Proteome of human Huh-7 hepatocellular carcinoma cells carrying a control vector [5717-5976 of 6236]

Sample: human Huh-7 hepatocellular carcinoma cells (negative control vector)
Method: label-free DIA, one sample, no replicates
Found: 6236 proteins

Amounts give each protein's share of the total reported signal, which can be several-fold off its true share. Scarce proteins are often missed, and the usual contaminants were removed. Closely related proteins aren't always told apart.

| rank | gene | protein | amount (ppm) |
| --- | --- | --- | --- |
| 5717 | NANP | N-acylneuraminate-9-phosphatase | 9.5 |
| 5718 | SSNA1 | Microtubule nucleation factor SSNA1 | 9.5 |
| 5719 | NPRL3 | GATOR1 complex protein NPRL3 | 9.5 |
| 5720 | SUDS3 | Sin3 histone deacetylase corepressor complex component SDS3 | 9.4 |
| 5721 | RABGAP1L | Rab GTPase-activating protein 1-like | 9.4 |
| 5722 | GPR180 | Integral membrane protein GPR180 | 9.4 |
| 5723 | PLEKHG3 | Pleckstrin homology domain-containing family G member 3 | 9.4 |
| 5724 | HOXA13 | Homeobox protein Hox-A13 | 9.4 |
| 5725 | EPM2AIP1 | EPM2A-interacting protein 1 | 9.4 |
| 5726 | ZBTB21 | Zinc finger and BTB domain-containing protein 21 | 9.4 |
| 5727 | FASTKD1 | FAST kinase domain-containing protein 1, mitochondrial | 9.4 |
| 5728 | MTHFR | Methylenetetrahydrofolate reductase (NADPH) | 9.4 |
| 5729 | ZNHIT3 | Zinc finger HIT domain-containing protein 3 | 9.3 |
| 5730 | SUPT20H | Transcription factor SPT20 homolog | 9.3 |
| 5731 | STON2 | Stonin-2 | 9.3 |
| 5732 | KLF5 | Krueppel-like factor 5 | 9.3 |
| 5733 | PDZD8 | PDZ domain-containing protein 8 | 9.3 |
| 5734 | KMT2B | Histone-lysine N-methyltransferase 2B | 9.3 |
| 5735 | PPIL2 | RING-type E3 ubiquitin-protein ligase PPIL2 | 9.3 |
| 5736 | CHPF2 | Chondroitin sulfate glucuronyltransferase | 9.3 |
| 5737 | SMTN | Smoothelin | 9.3 |
| 5738 | NSUN6 | tRNA (cytosine(72)-C(5))-methyltransferase NSUN6 | 9.3 |
| 5739 | DMXL1 | DmX-like protein 1 | 9.3 |
| 5740 | DOCK6 | Dedicator of cytokinesis protein 6 | 9.2 |
| 5741 | TBCEL | Tubulin-specific chaperone cofactor E-like protein | 9.2 |
| 5742 | GID8 | Glucose-induced degradation protein 8 homolog | 9.2 |
| 5743 | HECTD4 | Probable E3 ubiquitin-protein ligase HECTD4 | 9.2 |
| 5744 | USP32 | Ubiquitin carboxyl-terminal hydrolase 32 | 9.2 |
| 5745 | LIN9 | Protein lin-9 homolog | 9.2 |
| 5746 | TRAPPC9 | Trafficking protein particle complex subunit 9 | 9.2 |
| 5747 | LRIF1 | Ligand-dependent nuclear receptor-interacting factor 1 | 9.2 |
| 5748 | EME1 | Structure-specific endonuclease subunit EME1 | 9.1 |
| 5749 | PRTFDC1 | Phosphoribosyltransferase domain-containing protein 1 | 9.1 |
| 5750 | PPP6R2 | Serine/threonine-protein phosphatase 6 regulatory subunit 2 | 9.1 |
| 5751 | LENG8 | Leukocyte receptor cluster member 8 | 9.1 |
| 5752 | TAOK2 | Serine/threonine-protein kinase TAO2 | 9.1 |
| 5753 | ULBP3 | UL16-binding protein 3 | 9.1 |
| 5754 | BIRC3 | Baculoviral IAP repeat-containing protein 3 | 9.1 |
| 5755 | CEP350 | Centrosome-associated protein 350 | 9.1 |
| 5756 | CLSPN | Claspin | 9.1 |
| 5757 | ARHGEF11 | Rho guanine nucleotide exchange factor 11 | 9.1 |
| 5758 | ZNF24 | Zinc finger protein 24 | 9 |
| 5759 | EDRF1 | Erythroid differentiation-related factor 1 | 9 |
| 5760 | CAMKK2 | Calcium/calmodulin-dependent protein kinase kinase 2 | 9 |
| 5761 | MYO10 | Unconventional myosin-X | 9 |
| 5762 | DENND5B | DENN domain-containing protein 5B | 9 |
| 5763 | GTF3A | Transcription factor IIIA | 9 |
| 5764 | WWC1 | Protein KIBRA | 9 |
| 5765 | SORL1 | Sortilin-related receptor | 9 |
| 5766 | ATN1 | Atrophin-1 | 9 |
| 5767 | MANEAL | Glycoprotein endo-alpha-1,2-mannosidase-like protein | 8.9 |
| 5768 | CEP78 | Centrosomal protein of 78 kDa | 8.9 |
| 5769 | SLC39A6 | Zinc transporter ZIP6 | 8.9 |
| 5770 | SBF1 | Myotubularin-related protein 5 | 8.9 |
| 5771 | FUT8 | Alpha-(1,6)-fucosyltransferase | 8.9 |
| 5772 | ASPSCR1 | Tether containing UBX domain for GLUT4 | 8.9 |
| 5773 | POLL | DNA polymerase lambda | 8.9 |
| 5774 | LPIN2 | Phosphatidate phosphatase LPIN2 | 8.9 |
| 5775 | CAMK1 | Calcium/calmodulin-dependent protein kinase type 1 | 8.9 |
| 5776 | PRICKLE3 | Prickle planar cell polarity protein 3 | 8.8 |
| 5777 | MYO5B | Unconventional myosin-Vb | 8.8 |
| 5778 | MED22 | Mediator of RNA polymerase II transcription subunit 22 | 8.8 |
| 5779 | TCF7L2 | Transcription factor 7-like 2 | 8.8 |
| 5780 | MLXIP | MLX-interacting protein | 8.8 |
| 5781 | EPB41L4B | Band 4.1-like protein 4B | 8.8 |
| 5782 | SPAG1 | Sperm-associated antigen 1 | 8.8 |
| 5783 | TMEM268 | Transmembrane protein 268 | 8.8 |
| 5784 | SLC15A4 | Solute carrier family 15 member 4 | 8.8 |
| 5785 | RUFY2 | RUN and FYVE domain-containing protein 2 | 8.8 |
| 5786 | PSRC1 | Proline/serine-rich coiled-coil protein 1 | 8.8 |
| 5787 | FBXL15 | F-box/LRR-repeat protein 15 | 8.7 |
| 5788 | PAXIP1 | PAX-interacting protein 1 | 8.7 |
| 5789 | CDCA2 | Cell division cycle-associated protein 2 | 8.7 |
| 5790 | MUTYH | Adenine DNA glycosylase | 8.7 |
| 5791 | RASA2 | Ras GTPase-activating protein 2 | 8.7 |
| 5792 | ATL1 | Atlastin-1 | 8.7 |
| 5793 | ARHGAP21 | Rho GTPase-activating protein 21 | 8.7 |
| 5794 | SLC35A1 | CMP-sialic acid transporter | 8.7 |
| 5795 | PLA2G15 | Lysosomal phospholipase A and acyltransferase | 8.7 |
| 5796 | GIGYF1 | GRB10-interacting GYF protein 1 | 8.7 |
| 5797 | WIPI1 | WD repeat domain phosphoinositide-interacting protein 1 | 8.7 |
| 5798 | TBX3 | T-box transcription factor TBX3 | 8.7 |
| 5799 | ZNF385A | Zinc finger protein 385A | 8.6 |
| 5800 | DCAF6 | DDB1- and CUL4-associated factor 6 | 8.6 |
| 5801 | MAD2L2 | Mitotic spindle assembly checkpoint protein MAD2B | 8.6 |
| 5802 | TRIT1 | tRNA dimethylallyltransferase | 8.6 |
| 5803 | ZCCHC7 | Zinc finger CCHC domain-containing protein 7 | 8.6 |
| 5804 | ERICH1 | Glutamate-rich protein 1 | 8.6 |
| 5805 | ST3GAL1 | CMP-N-acetylneuraminate-beta-galactosamide-alpha-2,3-sialyltransferase 1 | 8.6 |
| 5806 | NAXD | ATP-dependent (S)-NAD(P)H-hydrate dehydratase | 8.6 |
| 5807 | ASAP2 | Arf-GAP with SH3 domain, ANK repeat and PH domain-containing protein 2 | 8.6 |
| 5808 | RGS19 | Regulator of G-protein signaling 19 | 8.5 |
| 5809 | TMED3 | Transmembrane emp24 domain-containing protein 3 | 8.5 |
| 5810 | TRADD | Tumor necrosis factor receptor type 1-associated DEATH domain protein | 8.5 |
| 5811 | MYO1D | Unconventional myosin-Id | 8.5 |
| 5812 | CUTA | Protein CutA | 8.5 |
| 5813 | PSTPIP2 | Proline-serine-threonine phosphatase-interacting protein 2 | 8.5 |
| 5814 | KIF26A | Kinesin-like protein KIF26A | 8.5 |
| 5815 | PPP1R15B | Protein phosphatase 1 regulatory subunit 15B | 8.5 |
| 5816 | PAPOLG | Poly(A) polymerase gamma | 8.5 |
| 5817 | MASTL | Serine/threonine-protein kinase greatwall | 8.4 |
| 5818 | LSR | Lipolysis-stimulated lipoprotein receptor | 8.4 |
| 5819 | TPRN | Taperin | 8.4 |
| 5820 | SIKE1 | Suppressor of IKBKE 1 | 8.4 |
| 5821 | ZNF618 | Zinc finger protein 618 | 8.4 |
| 5822 | COBLL1 | Cordon-bleu protein-like 1 | 8.4 |
| 5823 | SPHK2 | Sphingosine kinase 2 | 8.4 |
| 5824 | NRBP2 | Nuclear receptor-binding protein 2 | 8.4 |
| 5825 | BANP | Protein BANP | 8.4 |
| 5826 | PTGR3 | Prostaglandin reductase 3 | 8.3 |
| 5827 | PLCL2 | Inactive phospholipase C-like protein 2 | 8.3 |
| 5828 | KCTD10 | BTB/POZ domain-containing adapter for CUL3-mediated RhoA degradation protein 3 | 8.3 |
| 5829 | FLCN | Folliculin | 8.3 |
| 5830 | COQ6 | Ubiquinone biosynthesis monooxygenase COQ6, mitochondrial | 8.3 |
| 5831 | LIFR | Leukemia inhibitory factor receptor | 8.3 |
| 5832 | FSD1 | Fibronectin type III and SPRY domain-containing protein 1 | 8.3 |
| 5833 | PHF21A | PHD finger protein 21A | 8.3 |
| 5834 | VDR | Vitamin D3 receptor | 8.3 |
| 5835 | MCRS1 | Microspherule protein 1 | 8.2 |
| 5836 | POMT1 | Protein O-mannosyl-transferase 1 | 8.2 |
| 5837 | CCDC91 | Coiled-coil domain-containing protein 91 | 8.2 |
| 5838 | SNX11 | Sorting nexin-11 | 8.2 |
| 5839 | CPM | Carboxypeptidase M | 8.2 |
| 5840 | KANSL3 | KAT8 regulatory NSL complex subunit 3 | 8.2 |
| 5841 | SAMD4B | Protein Smaug homolog 2 | 8.2 |
| 5842 | CDK17 | Cyclin-dependent kinase 17 | 8.2 |
| 5843 | USP54 | Ubiquitin carboxyl-terminal hydrolase 54 | 8.2 |
| 5844 | CELSR1 | Cadherin EGF LAG seven-pass G-type receptor 1 | 8.2 |
| 5845 | HIRA | Protein HIRA | 8.1 |
| 5846 | LMTK2 | Serine/threonine-protein kinase LMTK2 | 8.1 |
| 5847 | PKD2 | Polycystin-2 | 8.1 |
| 5848 | PLD1 | Phospholipase D1 | 8.1 |
| 5849 | CES2 | Cocaine esterase | 8.1 |
| 5850 | JMJD1C | Probable JmjC domain-containing histone demethylation protein 2C | 8.1 |
| 5851 | FIG4 | Polyphosphoinositide phosphatase | 8.1 |
| 5852 | ADD1 | Alpha-adducin | 8.1 |
| 5853 | MAPK7 | Mitogen-activated protein kinase 7 | 8.1 |
| 5854 | BRMS1L | Breast cancer metastasis-suppressor 1-like protein | 8.1 |
| 5855 | SETD1A | Histone-lysine N-methyltransferase SETD1A | 8.1 |
| 5856 | PUS7L | Pseudouridylate synthase PUS7L | 8 |
| 5857 | DTNB | Dystrobrevin beta | 8 |
| 5858 | DSC2 | Desmocollin-2 | 8 |
| 5859 | VRK2 | Serine/threonine-protein kinase VRK2 | 8 |
| 5860 | DOCK11 | Dedicator of cytokinesis protein 11 | 8 |
| 5861 | CLCN3 | H(+)/Cl(-) exchange transporter 3 | 8 |
| 5862 | B4GALT3 | Beta-1,4-galactosyltransferase 3 | 8 |
| 5863 | SBF2 | Myotubularin-related protein 13 | 8 |
| 5864 | CLGN | Calmegin | 8 |
| 5865 | SUFU | Suppressor of fused homolog | 8 |
| 5866 | SESN2 | Sestrin-2 | 7.9 |
| 5867 | ZNF574 | Zinc finger protein 574 | 7.9 |
| 5868 | PANK2 | Pantothenate kinase 2, mitochondrial | 7.9 |
| 5869 | YY1AP1 | YY1-associated protein 1 | 7.9 |
| 5870 | ZNHIT6 | Box C/D snoRNA protein 1 | 7.9 |
| 5871 | ATF7IP | Activating transcription factor 7-interacting protein 1 | 7.9 |
| 5872 | ENPP1 | Ectonucleotide pyrophosphatase/phosphodiesterase family member 1 | 7.9 |
| 5873 | DPP8 | Dipeptidyl peptidase 8 | 7.9 |
| 5874 | POLR3D | DNA-directed RNA polymerase III subunit RPC4 | 7.9 |
| 5875 | ZFY/ZFX | Zinc finger Y-chromosomal protein | 7.9 |
| 5876 | AXIN1 | Axin-1 | 7.9 |
| 5877 | TBC1D2B | TBC1 domain family member 2B | 7.9 |
| 5878 | GNPDA2 | Glucosamine-6-phosphate deaminase 2 | 7.9 |
| 5879 | MPHOSPH8 | M-phase phosphoprotein 8 | 7.8 |
| 5880 | NAA16 | N-alpha-acetyltransferase 16, NatA auxiliary subunit | 7.8 |
| 5881 | BICD1 | Protein bicaudal D homolog 1 | 7.8 |
| 5882 | TTC17 | Tetratricopeptide repeat protein 17 | 7.8 |
| 5883 | NUDT16L1 | Tudor-interacting repair regulator protein | 7.8 |
| 5884 | UBASH3B | Ubiquitin-associated and SH3 domain-containing protein B | 7.8 |
| 5885 | NBEAL1 | Neurobeachin-like protein 1 | 7.8 |
| 5886 | PSCA | Prostate stem cell antigen | 7.8 |
| 5887 | NOTCH1 | Neurogenic locus notch homolog protein 1 | 7.8 |
| 5888 | APRT | Adenine phosphoribosyltransferase | 7.8 |
| 5889 | PRPF18 | Pre-mRNA-splicing factor 18 | 7.8 |
| 5890 | TNFRSF12A | Tumor necrosis factor receptor superfamily member 12A | 7.7 |
| 5891 | TRIM5 | Tripartite motif-containing protein 5 | 7.7 |
| 5892 | FANCA | Fanconi anemia group A protein | 7.7 |
| 5893 | SMYD4 | Protein-lysine N-methyltransferase SMYD4 | 7.7 |
| 5894 | MTERF3 | Transcription termination factor 3, mitochondrial | 7.7 |
| 5895 | ZEB1 | Zinc finger E-box-binding homeobox 1 | 7.7 |
| 5896 | ARHGAP27 | Rho GTPase-activating protein 27 | 7.7 |
| 5897 | VLDLR | Very low-density lipoprotein receptor | 7.7 |
| 5898 | PJA2 | E3 ubiquitin-protein ligase Praja-2 | 7.7 |
| 5899 | ISG20 | Interferon-stimulated gene 20 kDa protein | 7.7 |
| 5900 | UTP23 | rRNA-processing protein UTP23 homolog | 7.7 |
| 5901 | KDM5A | Lysine-specific demethylase 5A | 7.7 |
| 5902 | DCAF16 | DDB1- and CUL4-associated factor 16 | 7.6 |
| 5903 | IL32 | Interleukin-32 | 7.6 |
| 5904 | ZFYVE26 | Zinc finger FYVE domain-containing protein 26 | 7.6 |
| 5905 | KBTBD4 | Kelch repeat and BTB domain-containing protein 4 | 7.6 |
| 5906 | ZNF316 | Zinc finger protein 316 | 7.6 |
| 5907 | TTC21B | Tetratricopeptide repeat protein 21B | 7.6 |
| 5908 | ZNF644 | Zinc finger protein 644 | 7.6 |
| 5909 | GLCCI1 | Glucocorticoid-induced transcript 1 protein | 7.6 |
| 5910 | ZNF281 | Zinc finger protein 281 | 7.6 |
| 5911 | SMG7 | Nonsense-mediated mRNA decay factor SMG7 | 7.6 |
| 5912 | FBXO28 | F-box only protein 28 | 7.6 |
| 5913 | IFT25 | Intraflagellar transport protein 25 homolog | 7.6 |
| 5914 | SINHCAF | SIN3-HDAC complex-associated factor | 7.5 |
| 5915 | GDPGP1 | GDP-D-glucose phosphorylase 1 | 7.5 |
| 5916 | MSL1 | Male-specific lethal 1 homolog | 7.5 |
| 5917 | BORCS7 | BLOC-1-related complex subunit 7 | 7.5 |
| 5918 | NUP42 | Nucleoporin NUP42 | 7.5 |
| 5919 | KLHL13 | Kelch-like protein 13 | 7.5 |
| 5920 | ASAP1 | Arf-GAP with SH3 domain, ANK repeat and PH domain-containing protein 1 | 7.5 |
| 5921 | MYO1G | Unconventional myosin-Ig | 7.5 |
| 5922 | PRAG1 | Inactive tyrosine-protein kinase PRAG1 | 7.5 |
| 5923 | LATS1 | Serine/threonine-protein kinase LATS1 | 7.4 |
| 5924 | DUSP11 | RNA/RNP complex-1-interacting phosphatase | 7.4 |
| 5925 | SORCS2 | VPS10 domain-containing receptor SorCS2 | 7.4 |
| 5926 | ANKRD16 | Ankyrin repeat domain-containing protein 16 | 7.4 |
| 5927 | CPVL | Probable serine carboxypeptidase CPVL | 7.4 |
| 5928 | ARHGAP5 | Rho GTPase-activating protein 5 | 7.4 |
| 5929 | WASHC2C | WASH complex subunit 2C | 7.4 |
| 5930 | ACOT11 | Acyl-coenzyme A thioesterase 11 | 7.4 |
| 5931 | TGFBR2 | TGF-beta receptor type-2 | 7.4 |
| 5932 | KLF16 | Krueppel-like factor 16 | 7.3 |
| 5933 | PDK3 | [Pyruvate dehydrogenase (acetyl-transferring)] kinase isozyme 3, mitochondrial | 7.3 |
| 5934 | NKAPD1 | Uncharacterized protein NKAPD1 | 7.3 |
| 5935 | TUBGCP5 | Gamma-tubulin complex component 5 | 7.3 |
| 5936 | PHLDB3 | Pleckstrin homology-like domain family B member 3 | 7.3 |
| 5937 | GGA3 | ADP-ribosylation factor-binding protein GGA3 | 7.3 |
| 5938 | CYP20A1 | Cytochrome P450 20A1 | 7.3 |
| 5939 | RHPN2P1/RHPN2 | Putative rhophilin-2-like protein RHPN2P1 | 7.3 |
| 5940 | WWC3 | Protein WWC3 | 7.3 |
| 5941 | KLHL26 | Kelch-like protein 26 | 7.2 |
| 5942 | FBXW11 | F-box/WD repeat-containing protein 11 | 7.2 |
| 5943 | SCAP | Sterol regulatory element-binding protein cleavage-activating protein | 7.2 |
| 5944 | FAS | Tumor necrosis factor receptor superfamily member 6 | 7.2 |
| 5945 | COG6 | Conserved oligomeric Golgi complex subunit 6 | 7.2 |
| 5946 | FBXO9 | F-box only protein 9 | 7.2 |
| 5947 | TNFRSF1A | Tumor necrosis factor receptor superfamily member 1A | 7.2 |
| 5948 | P3H4 | Endoplasmic reticulum protein SC65 | 7.2 |
| 5949 | EIF2AK1 | Eukaryotic translation initiation factor 2-alpha kinase 1 | 7.1 |
| 5950 | PIAS4 | E3 SUMO-protein ligase PIAS4 | 7.1 |
| 5951 | ZNF451 | E3 SUMO-protein ligase ZNF451 | 7.1 |
| 5952 | FAM169A | Soluble lamin-associated protein of 75 kDa | 7.1 |
| 5953 | GCC1 | GRIP and coiled-coil domain-containing protein 1 | 7.1 |
| 5954 | SHB | SH2 domain-containing adapter protein B | 7.1 |
| 5955 | RGN | Regucalcin | 7 |
| 5956 | MPDZ | Multiple PDZ domain protein | 7 |
| 5957 | ZDHHC6 | Palmitoyltransferase ZDHHC6 | 7 |
| 5958 | ZBTB14 | Zinc finger and BTB domain-containing protein 14 | 7 |
| 5959 | PIK3CB | Phosphatidylinositol 4,5-bisphosphate 3-kinase catalytic subunit beta isoform | 7 |
| 5960 | UBE2J1 | Ubiquitin-conjugating enzyme E2 J1 | 7 |
| 5961 | INO80B | INO80 complex subunit B | 7 |
| 5962 | R3HDM1 | R3H domain-containing protein 1 | 7 |
| 5963 | CACNA2D1 | Voltage-dependent calcium channel subunit alpha-2/delta-1 | 7 |
| 5964 | SLC30A5 | Proton-coupled zinc antiporter SLC30A5 | 7 |
| 5965 | WWTR1 | WW domain-containing transcription regulator protein 1 | 7 |
| 5966 | MMADHC | Cobalamin trafficking protein CblD | 7 |
| 5967 | MTCL2 | Microtubule cross-linking factor 2 | 7 |
| 5968 | TMEM131 | Transmembrane protein 131 | 6.9 |
| 5969 | BCL9 | B-cell CLL/lymphoma 9 protein | 6.9 |
| 5970 | PHF20 | PHD finger protein 20 | 6.9 |
| 5971 | NEPRO | Nucleolus and neural progenitor protein | 6.9 |
| 5972 | ITFG1 | T-cell immunomodulatory protein | 6.9 |
| 5973 | FMC1 | Protein FMC1 homolog | 6.9 |
| 5974 | PLEKHA1 | Pleckstrin homology domain-containing family A member 1 | 6.8 |
| 5975 | ZNF146 | Zinc finger protein OZF | 6.8 |
| 5976 | COPE | Coatomer subunit epsilon | 6.8 |